# PC 40:8

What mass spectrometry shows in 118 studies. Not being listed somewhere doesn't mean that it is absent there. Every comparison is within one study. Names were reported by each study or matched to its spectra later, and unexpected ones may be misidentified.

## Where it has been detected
blood plasma (Homo sapiens); 15 studies
liver (Mus musculus); 11 studies
blood plasma (Mus musculus); 8 studies
blood serum (Homo sapiens); 7 studies
blood plasma (Rattus norvegicus); 5 studies
blood serum (Mus musculus); 4 studies
brain (Mus musculus); 3 studies
kidney (Mus musculus); 3 studies
skeletal muscle (Mus musculus); 3 studies
retina (Mus musculus); 3 studies
sciatic nerve (Mus musculus); 3 studies
heart (Mus musculus); 3 studies
cerebral cortex (Mus musculus); 3 studies
subcutaneous adipose tissue (Homo sapiens); 2 studies
Huh-7 Lok cells (Homo sapiens); 2 studies
ear skin (Mus musculus); 2 studies
peritoneal macrophages (Mus musculus); 2 studies
bone marrow-derived macrophages (Mus musculus); 2 studies
basal ganglia (Mus musculus); 2 studies
cerebellum (Mus musculus); 2 studies
hippocampus (Mus musculus); 2 studies
hypothalamus (Mus musculus); 2 studies
medulla (Mus musculus); 2 studies
midbrain (Mus musculus); 2 studies
olfactory bulb (Mus musculus); 2 studies
thalamus (Mus musculus); 2 studies
lung airways (Mus musculus); 2 studies
lung (Mus musculus); 2 studies
liver (Rattus norvegicus); 2 studies
cultured cells (Trypanosoma brucei brucei); 2 studies
blood plasma (Bos taurus); 1 study
follicular fluid (Bos taurus); 1 study
duodenum (Canis lupus familiaris); 1 study
ileum (Canis lupus familiaris); 1 study
blood plasma (Canis lupus familiaris); 1 study
skeletal muscle (Danio rerio); 1 study
larva (Danio rerio); 1 study
MDA-MB-468 cells (Homo sapiens); 1 study
visceral adipose tissue (Homo sapiens); 1 study
SKOV3IP1 cells (Homo sapiens); 1 study
urine (Homo sapiens); 1 study
bronchoalveolar lavage fluid (Homo sapiens); 1 study
white adipose tissue (Homo sapiens); 1 study
Huh7 cells (Homo sapiens); 1 study
GSC 8-11 cells (Homo sapiens); 1 study
pancreatic cyst fluid (Homo sapiens); 1 study
skeletal muscle (Homo sapiens); 1 study
muscle (Homo sapiens); 1 study
K562 cells (Homo sapiens); 1 study
iPSC-derived cardiomyocytes (Homo sapiens); 1 study
BT-549 cells (Homo sapiens); 1 study
breast milk (Homo sapiens); 1 study
liver (Homo sapiens); 1 study
esophagus (Homo sapiens); 1 study
prostate (Homo sapiens); 1 study
22Rv1 cells (Homo sapiens); 1 study
hepatocytes (Homo sapiens); 1 study
HCT116 cells (Homo sapiens); 1 study
umbilical cord blood plasma (Homo sapiens); 1 study
cord blood plasma (Homo sapiens); 1 study
HOG cells (Homo sapiens); 1 study
brain organoids (Homo sapiens); 1 study
HepG2 cells (Homo sapiens); 1 study
prostate cell lines (Homo sapiens); 1 study
adipose stem cells (Homo sapiens); 1 study
neutrophils (Homo sapiens); 1 study
A375 cells (Homo sapiens); 1 study
MIA PaCa-2 cells (Homo sapiens); 1 study
frontal cortex (Homo sapiens); 1 study
blood (Homo sapiens); 1 study
foreskin fibroblasts (Homo sapiens); 1 study
foreskin fibroblasts (Homo sapiens with Human betaherpesvirus 5); 1 study
HT-1080 cells (Homo sapiens); 1 study
juvenile whole animal (Metacarcinus magister); 1 study
whole animal (Metacarcinus magister); 1 study
adrenal gland (Mus musculus); 1 study
brown adipose tissue (Mus musculus); 1 study
eye (Mus musculus); 1 study
small intestine (Mus musculus); 1 study
white adipose tissue (Mus musculus); 1 study
cecal contents (Mus musculus); 1 study
proximal small intestine (Mus musculus); 1 study
distal small intestine (Mus musculus); 1 study
gastric antrum (Mus musculus); 1 study
gastric corpus (Mus musculus); 1 study
dorsal root ganglion (Mus musculus); 1 study
epididymal adipose tissue (Mus musculus); 1 study
pons (Mus musculus); 1 study
CH12 cells (Mus musculus); 1 study
C2C12 cells (Mus musculus); 1 study
blood serum (Mus musculus with Toxoplasma gondii); 1 study
lung (Mus musculus with Mycobacterium tuberculosis); 1 study
spinal cord (Mus musculus); 1 study
heart ventricle (Mus musculus); 1 study
mPDAC1 cells (Mus musculus); 1 study
pancreatic tumor cancer cells (Mus musculus); 1 study
pancreatic cancer cells (Mus musculus); 1 study
supraspinatus muscle (Rattus norvegicus); 1 study
distal colon (Rattus norvegicus); 1 study
colon (Rattus norvegicus); 1 study
intestinal neoplasm (Rattus norvegicus); 1 study
blood serum (Rattus norvegicus); 1 study
hippocampus (Rattus norvegicus); 1 study
gastrocnemius muscle (Rattus norvegicus); 1 study
heart (Rattus norvegicus); 1 study
kidney (Rattus norvegicus); 1 study
lung (Rattus norvegicus); 1 study
brown adipose tissue (Rattus norvegicus); 1 study
white adipose tissue (Rattus norvegicus); 1 study
adult female worms (Schistosoma mansoni); 1 study

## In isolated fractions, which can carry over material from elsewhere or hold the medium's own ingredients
blood plasma, HDL (Homo sapiens); 1 study
skeletal muscle, mitochondria (Homo sapiens); 1 study
frontal cortex, extracellular vesicles (Homo sapiens); 1 study
gastric antrum, isolated glands (Mus musculus); 1 study
gastric corpus, isolated glands (Mus musculus); 1 study
skeletal muscle, mitochondria (Mus musculus); 1 study
kidney cortex, mitochondria (Rattus norvegicus); 1 study

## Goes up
unpaired adult female Schistosoma mansoni worms cultured in vitro | ascorbate vs no ascorbate (24 h) | 1.7× (n=5)
serum of adult male C57BL/6 mice | high-fat diet vs chow diet, both with plain water | 1.7× (n=11)
human iPSC-derived brain organoids | PTEN, TP53, CDKN2A and CDKN2B knockout vs wild type, both 1 month old | 1.6× (n=5)
human iPSC-derived brain organoids | PTEN, TP53, CDKN2A and CDKN2B knockout vs wild type, both 4 months old | 2.1× (n=5)
human BT-549 breast cancer cells | eleostearic acid (25 µM, 8 h) vs vehicle, both with non-targeting siRNA | 2.1× (n=3)
human BT-549 breast cancer cells | eleostearic acid (25 µM, 8 h) vs vehicle, both with ACSL1 siRNA | 3× (n=3)
esophageal biopsy tissue from patients | esophageal adenocarcinoma vs healthy normal esophagus | 1.9× (n=10)
human HCT 116 colon carcinoma cells | outer layer of 3D spheroid vs 2D monolayer | 4.9× (n=4)
human K562 cells | 1000 nM methotrexate (24 h) vs vehicle | 1.7× (n=10)
mouse mPDAC1 pancreatic cancer cells cultured in TIFM (tumor interstitial fluid medium) | tung oil-BSA vs fatty acid-free BSA, cells in TIFM | 2.1× (n=3)
human urine | focal segmental glomerulosclerosis vs healthy | 2.2× (n=9)
human urine | minimal change disease vs healthy | 1.5× (n=10)

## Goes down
blood plasma of fasted adult Beagle dogs in the tetracosactide study | tetracosactide (25 weeks) vs before treatment | 1.7× (n=6)
blood plasma of Ldlr-/- mice fed a high-fat diet enriched in trans unsaturated fatty acids vs blood plasma of Ldlr-/- mice fed a high-fat diet enriched in cis unsaturated fatty acids | trans vs cis unsaturated high-fat diet | 1.7× (n=10)
blood plasma of 26-week-old female mice | alkylglycerol diet vs standard chow, in dilated cardiomyopathy | 2.2× (n=7)
blood plasma of 26-week-old female mice | alkylglycerol diet vs standard chow, in non-transgenic mice | 2.8× (n=11)
blood plasma of 26-week-old male mice | alkylglycerol diet vs standard chow, in dilated cardiomyopathy | 2× (n=8)
human BT-549 breast cancer cells | ACSL1 siRNA vs non-targeting siRNA, both with vehicle | 1.5× (n=3)
hearts of mice | R92W-TnT mutant vs control | 1.7× (n=8)
left ventricle heart tissue of mice | infarct region 3 days after ischemia/reperfusion vs sham control | 2.5× (n=6)
left ventricle heart tissue of mice | infarct region 7 days after ischemia/reperfusion vs sham control | 2.5× (n=6)
left ventricle heart tissue of mice | border region 3 days after ischemia/reperfusion vs sham control | 2.4× (n=6)
heart of 75-day-old mice | CHCHD10 S55L mutant vs wild type, both on control diet | 3× (n=8)
ventricles of 26-week-old male mice | dilated cardiomyopathy vs non-transgenic, both on standard chow | 1.7× (n=7)
human HOG oligodendroglioma cells expressing IDH1 R132H vs human HOG oligodendroglioma cells expressing empty vector | IDH1 R132H vs empty vector, both with DMSO | 1.6× (n=8)
liver of male humanized PPARa mice | PFOA vs vehicle | 1.6× (n=5)
liver of Ldlr-/- mice | trans-fatty-acid vs cis-fatty-acid high-fat diet | 1.7× (n=10)
KrasG12D; Trp53-null mouse pancreatic ductal adenocarcinoma cells (mPDAC1) cultured in TIFM supplemented with 1.149 mM arginine vs KrasG12D; Trp53-null mouse pancreatic ductal adenocarcinoma cells (mPDAC1) cultured in TIFM | arginine supplementation (1.149 mM) vs none, in TIFM with lipid-replete serum | 1.5× (n=3)
spinal cord of Plp1-iCKO-Myrf mice | Cre-positive (Myrf loss) vs Cre-negative, 12 weeks after tamoxifen | 1.7× (n=5)
spinal cord of Plp1-iCKO-Myrf mice | Cre-positive (Myrf loss) vs Cre-negative, 18 weeks after tamoxifen | 1.6× (n=8)
left supraspinatus muscle of rats | 10 days after rotator cuff tear vs before tear | 2× (n=5)
left supraspinatus muscle of rats | 30 days after rotator cuff tear vs before tear | 3.5× (n=5)
left supraspinatus muscle of rats | 60 days after rotator cuff tear vs before tear | 3.3× (n=5)
ventricles of approximately 20-week-old female FVB/N mice | dnPI3K transgene (homozygous) vs non-transgenic, females | 1.6× (n=11)
ventricles of approximately 20-week-old male FVB/N mice | dnPI3K transgene (homozygous) vs non-transgenic, males | 1.5× (n=7)

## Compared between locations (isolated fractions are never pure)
Mus musculus | gastric corpus vs gastric antrum | 1.9× higher (n=6)
left ventricle heart tissue of mice | infarct vs remote region 3 days after ischemia/reperfusion | 1.5× lower (n=6)